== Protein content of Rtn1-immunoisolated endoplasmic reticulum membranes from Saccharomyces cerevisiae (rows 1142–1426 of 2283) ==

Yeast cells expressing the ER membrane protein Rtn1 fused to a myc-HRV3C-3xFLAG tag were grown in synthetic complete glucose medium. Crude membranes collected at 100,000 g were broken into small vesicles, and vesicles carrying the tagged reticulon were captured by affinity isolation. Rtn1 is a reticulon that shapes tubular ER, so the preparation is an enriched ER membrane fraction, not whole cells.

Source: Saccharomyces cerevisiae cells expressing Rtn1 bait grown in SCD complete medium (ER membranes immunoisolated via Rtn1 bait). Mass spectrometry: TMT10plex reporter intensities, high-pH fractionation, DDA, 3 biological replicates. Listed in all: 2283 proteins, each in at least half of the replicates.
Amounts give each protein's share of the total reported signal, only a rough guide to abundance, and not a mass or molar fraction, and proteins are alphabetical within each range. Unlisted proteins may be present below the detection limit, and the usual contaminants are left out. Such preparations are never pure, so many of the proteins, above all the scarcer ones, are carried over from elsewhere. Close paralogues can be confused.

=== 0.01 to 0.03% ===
gene,accession,usual location
AAT2,P23542,cytoplasm and peroxisome
ABF1,P14164,nucleus
ACK1,Q07622,
ADE2,P21264,
AIM45,Q12480,mitochondrion
APM1,Q00776,cytoplasmic vesicle and clathrin-coated vesicle membrane
APM3,P38153,Golgi and cytoplasmic vesicle membrane
ARC35,P53731,cytoplasm and cytoskeleton
ARG7,Q04728,mitochondrion
ARO10,Q06408,cytoplasm
ARP2,P32381,cytoplasm and cytoskeleton
ASK10,P48361,cytoplasm
ATG11,Q12527,preautophagosomal structure membrane and vacuole
ATG20,Q07528,endosome membrane and preautophagosomal structure membrane
ATG8,P38182,cytoplasmic vesicle and cvt vesicle membrane
ATG9,Q12142,preautophagosomal structure membrane and cytoplasmic vesicle membrane
BIK1,P11709,cytoplasm and cytoskeleton
BIO2,P32451,mitochondrion
BLM10,P43583,nucleus and cytoplasm
BRF1,P29056,nucleus
BRR2,P32639,nucleus
BSC6,Q08280,Golgi
BUD27,P43573,cytoplasm
CAB2,P40506,cytoplasm and nucleus
CAB3,P36076,cytoplasm
CAM1,P29547,cytoplasm and nucleus
CBP3,P21560,mitochondrion
CDC10,P25342,membrane and bud neck
CDC24,P11433,
CDC9,P04819,mitochondrion and nucleus
CHS5,Q12114,Golgi
CLA4,P48562,
CMS1,Q07897,nucleus
COG5,P53951,Golgi
COX13,P32799,mitochondrion
COX4,P04037,mitochondrion
CRH1,P53301,secreted and cell wall
CSE1,P33307,cytoplasm and nucleus
CYT1,P07143,mitochondrion
DBP8,P38719,nucleus and nucleolus
DCK1,Q06409,cytoplasm and mitochondrion
DCP1,Q12517,cytoplasm and p-body
DCS2,Q12123,cytoplasm and perinuclear region
DFG5,Q05031,cell membrane
DHR2,P36009,nucleus and nucleolus
DMA2,P53924,cytoplasm
DUF1,Q99247,cytoplasm
"DUR1,2",P32528,
DYN1,P36022,cytoplasm and cytoskeleton
ERG28,P40030,endoplasmic reticulum
FBP26,P32604,
FEX1,Q08913,cell membrane
FIS1,P40515,mitochondrion
FMP41,P53889,mitochondrion
FOL1,P53848,mitochondrion
FPK1,P53739,cytoplasm and cell membrane
FPR3,P38911,nucleus and nucleolus
FUN26,P31381,membrane
GAR1,P28007,nucleus and nucleolus
GCD1,P09032,cytoplasm and cytosol
GCN3,P14741,cytoplasm and cytosol
GDB1,Q06625,mitochondrion and cytoplasm
GEA1,P47102,cytoplasm and cytosol
GEM1,P39722,mitochondrion
GFA1,P14742,
GID7,P25569,nucleus and cytoplasm
GPD2,P41911,cytoplasm and mitochondrion
GRX2,P17695,cytoplasm and mitochondrion
GYL1,Q04322,cytoplasm and bud
GYP8,P43570,
HAL5,P38970,
HEM1,P09950,mitochondrion
HEM14,P40012,mitochondrion
HEM15,P16622,mitochondrion
HEM25,Q07534,mitochondrion
HIS5,P07172,
HOB2,Q06116,cell membrane and endoplasmic reticulum
HOS3,Q02959,nucleus
HSL1,P34244,bud neck
HTZ1,Q12692,nucleus and chromosome
HYR1,P40581,cytoplasm and mitochondrion
IDH1,P28834,mitochondrion
IML1,P47170,vacuole
IML2,P47031,cytoplasm and nucleus
IOC2,Q12072,nucleus
IPI1,P38803,nucleus
IRC5,P43610,nucleus
ISW2,Q08773,nucleus
ITC1,P53125,nucleus
KCS1,Q12494,cytoplasm
KEL2,P50090,
KIP3,P53086,cytoplasm and cytoskeleton
KKQ8,P36004,cytoplasm
KRE28,Q04431,nucleus and chromosome
KTD1,P39548,vacuole and Golgi
LAA1,P39526,Golgi and cytoplasmic vesicle
LAS17,Q12446,
LDH1,P38139,lipid droplet
LEC1,Q06839,endoplasmic reticulum and lipid droplet
LHS1,P36016,endoplasmic reticulum
LYS21,Q12122,mitochondrion
MAD1,P40957,nucleus
MAD2,P40958,nucleus
MAG2,Q06436,cytoplasm
MAP2,P38174,cytoplasm
MAS2,P11914,mitochondrion
MCH1,Q07376,vacuole
MCM2,P29469,nucleus
MDJ1,P35191,mitochondrion
MDS3,P53094,cytoplasm
MED1,Q12321,nucleus
MEH1,Q02205,vacuole
MIC10,Q96VH5,mitochondrion
MNT2,P53059,Golgi
MOT1,P32333,mitochondrion and nucleus
MRP4,P32902,mitochondrion
MRPL22,P53881,mitochondrion
MRPS35,P53292,mitochondrion
MRS6,P32864,
MSB1,P21339,
MSL5,Q12186,nucleus
MSP1,P28737,mitochondrion and peroxisome
MTC1,P47018,cytoplasm and cytoplasmic vesicle
NAM7,P30771,cytoplasm
NOB1,Q08444,cytoplasm and nucleus
NOC3,Q07896,nucleus and nucleolus
NOP10,Q6Q547,nucleus and nucleolus
NOP53,Q12080,nucleus and nucleolus
NOP6,Q07623,nucleus and nucleolus
NSG1,P38837,endoplasmic reticulum
NUP1,P20676,nucleus and nuclear pore complex
NUP116,Q02630,nucleus and nuclear pore complex
NUP120,P35729,nucleus and nuclear pore complex
NUP53,Q03790,nucleus and nuclear pore complex
NUP57,P48837,nucleus and nuclear pore complex
OMS1,Q06668,mitochondrion
PAM1,P37304,
PBP4,Q07362,cytoplasm and nucleus
PBS2,P08018,cytoplasm
PCL6,P40038,cytoplasm and nucleus
PDC2,P32896,
PDR1,P12383,nucleus
PDR17,P53844,cytoplasm and microsome
PDS5,Q04264,nucleus
PEP4,P07267,vacuole
PEP5,P12868,vacuole
PEX1,P24004,cytoplasm and cytosol
PHO85,P17157,cytoplasm and nucleus
PIK1,P39104,nucleus and Golgi
PLP2,Q12017,cytoplasm
PMA2,P19657,cell membrane
PNT1,P38969,mitochondrion
POF1,P25576,cytoplasm and nucleus
PPZ2,P33329,
PRE6,P40303,cytoplasm and nucleus
PRE8,P23639,cytoplasm and nucleus
PRE9,P23638,cytoplasm and nucleus
PRM15,Q03262,cytoplasm and nucleus
PRP8,P33334,nucleus
PRR1,P28708,cytoplasm
PSK2,Q08217,cytoplasm
PSP2,P50109,cytoplasm and p-body
PTC5,Q12511,mitochondrion
PTK2,P47116,nucleus and cytoplasm
PWP2,P25635,nucleus and nucleolus
PXL1,P36166,
PYK2,P52489,
QCR7,P00128,mitochondrion
RAD3,P06839,nucleus
RAT1,Q02792,nucleus
RAX2,Q12465,cell membrane and bud neck
RBG1,P39729,cytoplasm
RCK2,P38623,cytoplasm
RDL1,Q12305,mitochondrion
REE1,P40893,cytoplasm
RET2,P43621,cytoplasm and Golgi
RFS1,P38234,cytoplasm and membrane raft
RGA2,Q06407,
RGC1,Q06108,cytoplasm
RNT1,Q02555,
RPL37B,P51402,cytoplasm
RPO41,P13433,mitochondrion
RPT4,P53549,
RRP8,P38961,nucleus and nucleolus
RSC3,Q06639,nucleus
RTT10,Q08924,cytoplasm and endosome
RTT103,Q05543,nucleus
RXT3,Q07458,nucleus
SAM35,P14693,mitochondrion
SAM50,P53969,mitochondrion
SAP155,P43612,cytoplasm
SAT4,P25333,
SCH9,P11792,
SCW10,Q04951,secreted and cell wall
SEC1,P30619,
SEC9,P40357,
SED4,P25365,endoplasmic reticulum and Golgi
SET2,P46995,nucleus and chromosome
SFB3,P38810,cytoplasm and Golgi
SGV1,P23293,nucleus
SHY1,P53266,mitochondrion
SIN4,P32259,nucleus
SKG3,Q06315,cytoplasm and bud neck
SLA1,P32790,nucleus and cell membrane
SLF1,Q12034,
SLH1,P53327,cytoplasm and cytosol
SLY1,P22213,cytoplasm and membrane
SMY1,P32364,cytoplasm and cytoskeleton
SOK1,P40317,nucleus
SPB4,P25808,nucleus and nucleolus
SPO14,P36126,
SPT7,P35177,nucleus
STB2,P46679,
STE12,P13574,nucleus
STU1,P38198,nucleus and cytoplasm
SUI3,P09064,cytoplasm and cytosol
SUM1,P46676,nucleus
SWA2,Q06677,cytoplasm and endoplasmic reticulum
SWR1,Q05471,nucleus
SYH1,Q02875,cytoplasm
TAF1,P46677,nucleus
TAF2,P23255,nucleus
TAF6,P53040,nucleus and cytoplasm
TAT2,P38967,membrane
TDA1,Q03533,cytoplasm and nucleus
TFC1,P32367,nucleus
TFC3,P34111,nucleus and mitochondrion
TGL1,P34163,lipid droplet and membrane
TIF34,P40217,cytoplasm
TIF4632,P39936,cytoplasm
TMA64,Q04600,
TOF1,P53840,nucleus
TOR2,P32600,cell membrane and vacuole
TPK1,P06244,cytoplasm and nucleus
TPN1,P53099,membrane
TPO1,Q07824,cell membrane
TPO5,P36029,Golgi
TPS3,P38426,cytoplasm
TRS120,Q04183,Golgi
TRX1,P22217,nucleus and cytoplasm
TRX2,P22803,cytoplasm and Golgi
UBC1,P21734,
UBX3,Q12229,cytoplasm
UBX4,P54730,nucleus and cytoplasm
UBX5,Q06682,nucleus and cytoplasm
UBX7,P38349,endoplasmic reticulum
UFD1,P53044,
UFD4,P33202,
UFE1,P41834,endoplasmic reticulum
UGO1,Q03327,mitochondrion
UIP4,Q08926,endoplasmic reticulum and mitochondrion
ULP1,Q02724,
UNG1,P12887,mitochondrion and nucleus
URA6,P15700,cytoplasm and nucleus
URA8,P38627,cytoplasm
UTH1,P36135,mitochondrion and secreted
UTP15,Q04305,nucleus and nucleolus
UTP21,Q06078,nucleus and nucleolus
UTP6,Q02354,nucleus and nucleolus
VBA4,Q04602,vacuole
VCX1,Q99385,vacuole
VID30,P53076,nucleus and cytoplasm
VPS35,P34110,membrane
VPS45,P38932,cytoplasm and vacuole
VPS53,P47061,Golgi and endosome membrane
VPS8,P39702,Golgi
YAP1801,P38856,bud and bud neck
YAP1802,P53309,bud and bud neck
YBP1,P38315,cytoplasm
YBR255C-A,Q3E776,membrane
YCK1,P23291,cell membrane and mitochondrion
YET2,Q04210,endoplasmic reticulum
YLR126C,Q12288,cytoplasm
YLR225C,Q05948,cytoplasm
YMR099C,Q03161,
YNL320W,P42840,mitochondrion
YNR048W,P53740,Golgi
YOL107W,Q12239,Golgi
YOR097C,Q12274,membrane
YPK1,P12688,cytoplasm and cell membrane
YPK3,P38070,cytoplasm
YPQ1,Q12010,vacuole
YPR089W,O13585,Golgi
YPR172W,Q06608,cytoplasm and nucleus
ZRT3,P34240,vacuole